Defa24 Alpha-defensin 24 in Mus musculus

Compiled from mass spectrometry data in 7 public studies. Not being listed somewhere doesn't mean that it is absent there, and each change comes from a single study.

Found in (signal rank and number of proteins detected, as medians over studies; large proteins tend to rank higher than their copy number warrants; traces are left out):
• Paneth cells (Mus musculus with Salmonella enterica)  rank 22 of 4600 (1 study)
• Paneth cells  rank 24 of 4600 (1 study)
• intestinal crypt (Paneth cell-enriched)  rank 66 of 1000 (1 study)
• small intestine  rank 1200 of 6900 (1 study)
• intestinal organoids  rank 1600 of 5300 (2 studies, 570 to 2600)
• gastric epithelial cells  rank 2300 of 4400 (1 study)
• intestinal epithelial cells  rank 3400 of 7300 (1 study)

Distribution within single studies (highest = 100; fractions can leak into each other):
• intestinal crypt (Paneth cell-enriched) 100, intestinal smooth muscle 7, intestinal villus 1

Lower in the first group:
• mini-gut organoids grown from mouse Lgr5+ intestinal stem cells in Matrigel; differentiated enterocyte-like state (Wnt inhibition with IWP-2) vs crypt-like state (Wnt stimulation with CHIR99021): 3.9× (n=3)

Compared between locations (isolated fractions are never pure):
• laser-capture microdissected regions of mouse small intestine; crypt region (Paneth cell-enriched) vs villi: 210× higher (n=3)
• laser-capture microdissected regions of mouse small intestine; crypt region (Paneth cell-enriched) vs smooth muscle: 11× higher (n=3)